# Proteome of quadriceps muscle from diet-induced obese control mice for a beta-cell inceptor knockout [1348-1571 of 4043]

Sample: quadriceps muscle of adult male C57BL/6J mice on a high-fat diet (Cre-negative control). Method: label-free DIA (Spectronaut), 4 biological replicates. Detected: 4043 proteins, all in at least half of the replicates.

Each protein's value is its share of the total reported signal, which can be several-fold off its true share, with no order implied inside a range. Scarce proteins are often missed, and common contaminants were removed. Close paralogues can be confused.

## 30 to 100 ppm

| Gene name | Accession | Name |
| --- | --- | --- |
| 4931406C07Rik | Q91V76 | Ester hydrolase C11orf54 homolog |
| Abcd3 | P55096 | ATP-binding cassette sub-family D member 3 |
| Acacb | E9Q4Z2 | Acetyl-CoA carboxylase 2 |
| Acad9 | Q8JZN5 | Complex I assembly factor ACAD9, mitochondrial |
| Acss1 | Q99NB1 | Acetyl-coenzyme A synthetase 2-like, mitochondrial |
| Afg3l2 | Q8JZQ2 | Mitochondrial inner membrane m-AAA protease component AFG3L2 |
| Anxa3 | O35639 | Annexin A3 |
| Aoc3 | O70423 | Amine oxidase [copper-containing] 3 |
| Ap1m1 | P35585 | AP-1 complex subunit mu-1 |
| Ap2a1 | P17426 | AP-2 complex subunit alpha-1 |
| Ap4b1 | Q9WV76 | AP-4 complex subunit beta-1 |
| Apoh | Q01339 | Beta-2-glycoprotein 1 |
| Aprt | P08030 | Adenine phosphoribosyltransferase |
| Arhgap42 | B2RQE8 | Rho GTPase-activating protein 42 |
| Arpc4 | P59999 | Actin-related protein 2/3 complex subunit 4 |
| Arpc5l | Q9D898 | Actin-related protein 2/3 complex subunit 5-like protein |
| Art1 | Q60935 | GPI-linked NAD(P)(+)--arginine ADP-ribosyltransferase 1 |
| Ass1 | P16460 | Argininosuccinate synthase |
| Atox1 | O08997 | Copper transport protein ATOX1 |
| Atp2a2 | O55143 | Sarcoplasmic/endoplasmic reticulum calcium ATPase 2 |
| Atp5pf | P97450 | ATP synthase peripheral stalk subunit F6, mitochondrial |
| Bag6 | Q9Z1R2 | Large proline-rich protein BAG6 |
| Bcap29 | Q61334 | B-cell receptor-associated protein 29 |
| Bcap31 | Q61335 | B-cell receptor-associated protein 31 |
| Bpnt1 | A0A1B0GRV0 | Isoform of Q9Z0S1, 3'(2'),5'-bisphosphate nucleotidase 1 |
| Bsdc1 | Q80Y55 | BSD domain-containing protein 1 |
| Btf3l4 | Q9CQH7 | Transcription factor BTF3 homolog 4 |
| Bzw2 | Q91VK1 | eIF5-mimic protein 1 |
| Ca1 | P13634 | Carbonic anhydrase 1 |
| Cab39l | Q9DB16 | Calcium-binding protein 39-like |
| Camk2d | Q6PHZ2 | Calcium/calmodulin-dependent protein kinase type II subunit delta |
| Canx | P35564 | Calnexin |
| Carhsp1 | Q9CR86 | Calcium-regulated heat stable protein 1 |
| Cask | O70589 | Peripheral plasma membrane protein CASK |
| Cd9 | P40240 | CD9 antigen |
| Cdh5 | P55284 | Cadherin-5 |
| Cdv3 | Q4VAA2 | Protein CDV3 |
| Cfl1 | P18760 | Cofilin-1 |
| Cisd3 | B1AR13 | CDGSH iron-sulfur domain-containing protein 3, mitochondrial |
| Cluh | A0A0R4J140 | Isoform of Q5SW19, Clustered mitochondria protein homolog |
| Clybl | Q8R4N0 | Citramalyl-CoA lyase, mitochondrial |
| Copa | Q8CIE6 | Coatomer subunit alpha |
| Copg1 | Q9QZE5 | Coatomer subunit gamma-1 |
| Cox6a1 | P43024 | Cytochrome c oxidase subunit 6A1, mitochondrial |
| Cox7a1 | P56392 | Cytochrome c oxidase subunit 7A1, mitochondrial |
| Cpped1 | Q8BFS6 | Serine/threonine-protein phosphatase CPPED1 |
| Cpt1b | Q924X2 | Carnitine O-palmitoyltransferase 1, muscle isoform |
| Crk | Q64010 | Adapter molecule crk |
| Crot | Q9DC50 | Peroxisomal carnitine O-octanoyltransferase |
| Csnk1a1 | Q8BK63 | Casein kinase I isoform alpha |
| Cstb | Q62426 | Cystatin-B |
| Ctps1 | P70698 | CTP synthase 1 |
| Cyrib | Q921M7 | CYFIP-related Rac1 interactor B |
| Ddost | O54734 | Dolichyl-diphosphooligosaccharide--protein glycosyltransferase 48 kDa subunit |
| Ddx21 | Q9JIK5 | Nucleolar RNA helicase 2 |
| Ddx25 | Q9QY15 | ATP-dependent RNA helicase DDX25 |
| Ddx6 | P54823 | Probable ATP-dependent RNA helicase DDX6 |
| Denr | Q9CQJ6 | Density-regulated protein |
| Dhdh | Q9DBB8 | Trans-1,2-dihydrobenzene-1,2-diol dehydrogenase |
| Dnaja2 | Q9QYJ0 | DnaJ homolog subfamily A member 2 |
| Dolpp1 | Q9JMF7 | Dolichyldiphosphatase 1 |
| Dpep1 | P31428 | Dipeptidase 1 |
| Dpp3 | Q99KK7 | Dipeptidyl peptidase 3 |
| Echdc3 | Q9D7J9 | Enoyl-CoA hydratase domain-containing protein 3, mitochondrial |
| Ecsit | A0A0R4J174 | Isoform of Q9QZH6, Evolutionarily conserved signaling intermediate in Toll pathway, mitochondrial |
| Eif4g1 | E9PVC5 | Isoform of Q6NZJ6, Eukaryotic translation initiation factor 4 gamma 1 |
| Eif4g2 | Q62448 | Eukaryotic translation initiation factor 4 gamma 2 |
| Emd | O08579 | Emerin |
| Endog | O08600 | Endonuclease G, mitochondrial |
| Ensa | P60840 | Alpha-endosulfine |
| Entpd1 | P55772 | Ectonucleoside triphosphate diphosphohydrolase 1 |
| Epb41l2 | O70318 | Band 4.1-like protein 2 |
| Epdr1 | Q99M71 | Mammalian ependymin-related protein 1 |
| Eps15 | P42567 | Epidermal growth factor receptor substrate 15 |
| Erap1 | Q9EQH2 | Endoplasmic reticulum aminopeptidase 1 |
| Ergic3 | Q9CQE7 | Endoplasmic reticulum-Golgi intermediate compartment protein 3 |
| Fahd1 | Q8R0F8 | Oxaloacetate tautomerase FAHD1, mitochondrial |
| FAM120A | Q6A0A9 | Constitutive coactivator of PPAR-gamma-like protein 1 |
| Fasn | P19096 | Fatty acid synthase |
| Fbl | P35550 | rRNA 2'-O-methyltransferase fibrillarin |
| Fbxo10 | Q7TQF2 | F-box only protein 10 |
| Fcgrt | Q61559 | IgG receptor FcRn large subunit p51 |
| Fga | E9PV24 | Fibrinogen alpha chain |
| Fkbp5 | Q64378 | Peptidyl-prolyl cis-trans isomerase FKBP5 |
| Flii | Q9JJ28 | Protein flightless-1 homolog |
| Fnta | Q61239 | Protein farnesyltransferase/geranylgeranyltransferase type-1 subunit alpha |
| Fubp1 | Q91WJ8 | Far upstream element-binding protein 1 |
| Ggcx | Q9QYC7 | Vitamin K-dependent gamma-carboxylase |
| Ghitm | Q91VC9 | Growth hormone-inducible transmembrane protein |
| Glrx2 | Q923X4 | Glutaredoxin-2, mitochondrial |
| Gmppb | Q8BTZ7 | Mannose-1-phosphate guanylyltransferase catalytic subunit beta |
| Gna13 | P27601 | Guanine nucleotide-binding protein subunit alpha-13 |
| Golga3 | P55937 | Golgin subfamily A member 3 |
| Grhpr | Q91Z53 | Glyoxylate reductase/hydroxypyruvate reductase |
| Hgd | O09173 | Homogentisate 1,2-dioxygenase |
| Hgs | Q99LI8 | Hepatocyte growth factor-regulated tyrosine kinase substrate |
| Hikeshi | Q9DD02 | Protein Hikeshi |
| Hnrnpu | Q8VEK3 | Heterogeneous nuclear ribonucleoprotein U |
| Hnrnpul2 | Q00PI9 | Heterogeneous nuclear ribonucleoprotein U-like protein 2 |
| Hsd17b13 | Q8VCR2 | 17-beta-hydroxysteroid dehydrogenase 13 |
| Hspb7 | P35385 | Heat shock protein beta-7 |
| Hspbp1 | Q99P31 | Hsp70-binding protein 1 |
| Inhca | Q9DBD0 | Inhibitor of carbonic anhydrase |
| Ipo4 | Q8VI75 | Importin-4 |
| Iqgap1 | Q9JKF1 | Ras GTPase-activating-like protein IQGAP1 |
| Itgav | P43406 | Integrin alpha-V |
| Itih2 | Q61703 | Inter-alpha-trypsin inhibitor heavy chain H2 |
| Kera | O35367 | Keratocan |
| Kyat3 | Q71RI9 | Kynurenine--oxoglutarate transaminase 3 |
| Lamp1 | P11438 | Lysosome-associated membrane glycoprotein 1 |
| Lclat1 | Q3UN02 | Lysocardiolipin acyltransferase 1 |
| Lgalsl | Q8VED9 | Galectin-related protein |
| Limch1 | A0A571BG24 | Isoform of Q3UH68, LIM and calponin homology domains-containing protein 1 |
| Lims2 | Q91XD2 | LIM and senescent cell antigen-like-containing domain protein 2 |
| Lpin1 | Q91ZP3 | Phosphatidate phosphatase LPIN1 |
| Lrrc20 | Q8CI70 | Leucine-rich repeat-containing protein 20 |
| Lrrc39 | Q8BGI7 | Leucine-rich repeat-containing protein 39 |
| Lrrc47 | Q505F5 | Leucine-rich repeat-containing protein 47 |
| Ltn1 | Q6A009 | E3 ubiquitin-protein ligase listerin |
| Mapk14 | P47811 | Mitogen-activated protein kinase 14 |
| Mapre2 | Q8R001 | Microtubule-associated protein RP/EB family member 2 |
| Mars1 | E9QB02 | Isoform of Q68FL6, Methionine--tRNA ligase, cytoplasmic |
| Mcee | Q9D1I5 | Methylmalonyl-CoA epimerase, mitochondrial |
| MGI:1914540 | Q9CRC3 | UPF0235 protein C15orf40 homolog |
| MGI:1919494 | Q8WUR0 | Protein C19orf12 homolog |
| Mgst3 | Q9CPU4 | Glutathione S-transferase 3, mitochondrial |
| Mia2 | Q91ZV0 | Melanoma inhibitory activity protein 2 |
| Mmaa | Q8C7H1 | Methylmalonic aciduria type A homolog, mitochondrial |
| Mrpl57 | Q9CQF8 | Large ribosomal subunit protein mL63 |
| Mrps27 | Q8BK72 | Small ribosomal subunit protein mS27 |
| Mrps35 | A0A0R4J0L6 | Isoform of Q8BJZ4, MRP-S28 domain-containing protein |
| Mrps7 | Q80X85 | Small ribosomal subunit protein uS7m |
| Mrps9 | Q9D7N3 | Small ribosomal subunit protein uS9m |
| Msra | Q9D6Y7 | Mitochondrial peptide methionine sulfoxide reductase |
| Mtrf1l | Q8BJU9 | Peptide chain release factor 1-like, mitochondrial |
| Mtx2 | O88441 | Metaxin-2 |
| Myg1 | Q9JK81 | MYG1 exonuclease |
| Myh9 | Q8VDD5 | Myosin-9 |
| Myl12b | Q3THE2 | Myosin regulatory light chain 12B |
| Myl9 | Q9CQ19 | Myosin regulatory light polypeptide 9 |
| Myo18a | Q9JMH9 | Unconventional myosin-XVIIIa |
| Naa15 | G3X8Y3 | Isoform of Q80UM3, N-alpha-acetyltransferase 15, NatA auxiliary subunit |
| Napa | Q9DB05 | Alpha-soluble NSF attachment protein |
| Ndrg1 | Q62433 | Protein NDRG1 |
| Nek6 | Q9ES70 | Serine/threonine-protein kinase Nek6 |
| Neu2 | Q9JMH3 | Sialidase-2 |
| Niban1 | Q3UW53 | Protein Niban 1 |
| Nos1 | F8WGF2 | Isoform of Q9Z0J4, Constitutive NOS |
| Nub1 | P54729 | NEDD8 ultimate buster 1 |
| Nudc | O35685 | Nuclear migration protein nudC |
| Oma1 | Q9D8H7 | Metalloendopeptidase OMA1, mitochondrial |
| Orm1 | Q60590 | Alpha-1-acid glycoprotein 1 |
| Osbpl9 | A2A8Z1 | Oxysterol-binding protein-related protein 9 |
| Oxa1l | Q8BGA9 | Mitochondrial inner membrane protein OXA1L |
| Pals2 | Q9JLB0 | Protein PALS2 |
| Pfkfb1 | P70266 | 6-phosphofructo-2-kinase/fructose-2,6-bisphosphatase 1 |
| Pfn1 | P62962 | Profilin-1 |
| Pgrmc1 | O55022 | Membrane-associated progesterone receptor component 1 |
| Plbd1 | Q8VCI0 | Phospholipase B-like 1 |
| Pnp | P23492 | Purine nucleoside phosphorylase |
| Pnpo | Q91XF0 | Pyridoxine-5'-phosphate oxidase |
| Pnpt1 | Q8K1R3 | Polyribonucleotide nucleotidyltransferase 1, mitochondrial |
| Pon2 | Q62086 | Serum paraoxonase/arylesterase 2 |
| Ppm1a | P49443 | Protein phosphatase 1A |
| Ppm1f | Q8CGA0 | Protein phosphatase 1F |
| Prorsd1 | Q9D820 | Prolyl-tRNA synthetase associated domain-containing protein 1 |
| Psma7 | Q9Z2U0 | Proteasome subunit alpha type-7 |
| Psmd13 | Q9WVJ2 | 26S proteasome non-ATPase regulatory subunit 13 |
| Psmd4 | O35226 | 26S proteasome non-ATPase regulatory subunit 4 |
| Rab5b | P61021 | Ras-related protein Rab-5B |
| Rab7a | P51150 | Ras-related protein Rab-7a |
| Rhot1 | Q8BG51 | Mitochondrial Rho GTPase 1 |
| Rpl37 | Q9D823 | Large ribosomal subunit protein eL37 |
| Rps23 | P62267 | Small ribosomal subunit protein uS12 |
| Rtn3 | Q9ES97 | Reticulon-3 |
| Sacm1l | Q9EP69 | Phosphatidylinositol-3-phosphatase SAC1 |
| Sec23a | Q01405 | Protein transport protein Sec23A |
| Sec31a | Q3UPL0 | Protein transport protein Sec31A |
| Selenoi | Q80TA1 | Ethanolaminephosphotransferase 1 |
| Serpinb9 | O08797 | SERPIN domain-containing protein |
| Serping1 | P97290 | Plasma protease C1 inhibitor |
| Sh3glb1 | Q9JK48 | Endophilin-B1 |
| Smpd3 | Q9JJY3 | Sphingomyelin phosphodiesterase 3 |
| Smu1 | Q3UKJ7 | WD40 repeat-containing protein SMU1 |
| Snrpd2 | P62317 | Small nuclear ribonucleoprotein Sm D2 |
| Snx27 | Q3UHD6 | Sorting nexin-27 |
| Snx5 | Q9D8U8 | Sorting nexin-5 |
| Sorbs1 | A0A668KL65 | Isoform of Q62417, Sorbin and SH3 domain-containing protein 1 |
| Sorbs3 | Q9R1Z8 | Vinexin |
| Spag9 | Q58A65 | C-Jun-amino-terminal kinase-interacting protein 4 |
| Sqor | Q9R112 | Sulfide:quinone oxidoreductase, mitochondrial |
| Srsf3 | P84104 | Serine/arginine-rich splicing factor 3 |
| St13 | Q99L47 | Hsc70-interacting protein |
| Strap | Q9Z1Z2 | Serine-threonine kinase receptor-associated protein |
| Syncrip | Q7TMK9 | Heterogeneous nuclear ribonucleoprotein Q |
| Taf6l | Q8R2K4 | TAF6-like RNA polymerase II p300/CBP-associated factor-associated factor 65 kDa subunit 6L |
| Tbc1d4 | Q8BYJ6 | TBC1 domain family member 4 |
| Thtpa | Q8JZL3 | Thiamine-triphosphatase |
| Timm44 | O35857 | Mitochondrial import inner membrane translocase subunit TIM44 |
| Tmbim6 | Q9D2C7 | Bax inhibitor 1 |
| Tmed10 | Q9D1D4 | Transmembrane emp24 domain-containing protein 10 |
| Tmed9 | Q99KF1 | Transmembrane emp24 domain-containing protein 9 |
| Tmem177 | Q8BPE4 | Transmembrane protein 177 |
| Tmem33 | Q9CR67 | Transmembrane protein 33 |
| Tollip | Q9QZ06 | Toll-interacting protein |
| Tomm34 | Q9CYG7 | Mitochondrial import receptor subunit TOM34 |
| Trappc4 | Q9ES56 | Trafficking protein particle complex subunit 4 |
| Trim54 | Q9ERP3 | Tripartite motif-containing protein 54 |
| Trmt112 | Q9DCG9 | Multifunctional methyltransferase subunit TRM112-like protein |
| Tsnax | Q9QZE7 | Translin-associated protein X |
| Tufm | Q8BFR5 | Elongation factor Tu, mitochondrial |
| Txndc12 | Q9CQU0 | Thioredoxin domain-containing protein 12 |
| Txndc5 | Q91W90 | Thioredoxin domain-containing protein 5 |
| Ucp3 | P56501 | Putative mitochondrial transporter UCP3 |
| Uggt1 | Q6P5E4 | UDP-glucose:glycoprotein glucosyltransferase 1 |
| Ugt2b34 | Q8K154 | UDP-glucuronosyltransferase |
| Uqcc2 | Q9CQY6 | Ubiquinol-cytochrome c reductase complex assembly factor 2 |
| Urb2 | E9Q7L1 | Urb2 domain-containing protein |
| Usp14 | Q9JMA1 | Ubiquitin carboxyl-terminal hydrolase 14 |
| Usp9x | Q4FE56 | Isoform of P70398, Ubiquitinyl hydrolase 1 |
| Vim | P20152 | Vimentin |
| Vps4b | P46467 | Vacuolar protein sorting-associated protein 4B |
| Xirp2 | Q4U4S6 | Xin actin-binding repeat-containing protein 2 |
| Ywhaz | P63101 | 14-3-3 protein zeta/delta |